== PF3D7_1414000, 26S proteasome regulatory subunit RPN13, putative in Plasmodium falciparum ==

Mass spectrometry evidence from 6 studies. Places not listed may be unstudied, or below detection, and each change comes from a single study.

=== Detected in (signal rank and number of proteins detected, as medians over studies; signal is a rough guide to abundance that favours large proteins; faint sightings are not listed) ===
- cultured cells; #370 of 3800 (2 studies, 130 to 610)
- asexual blood stage (Plasmodium falciparum with Homo sapiens); #720 of 5900 (1 study)
- stage V gametocytes; #550 of 2300 (1 study)
- cultured cells (Plasmodium falciparum with Homo sapiens); #1200 of 2500 (1 study)
- gametocytes; #1800 of 4300 (1 study)

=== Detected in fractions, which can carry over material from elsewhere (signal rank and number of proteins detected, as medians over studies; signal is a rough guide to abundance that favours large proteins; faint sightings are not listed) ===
- gametocytes, 45-60% sucrose fraction; #370 of 1700 (1 study)

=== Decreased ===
- Plasmodium falciparum parasites in cultured human red blood cells, whole cell lysate | GID2 knockout vs wild type | 1.5× (n=5)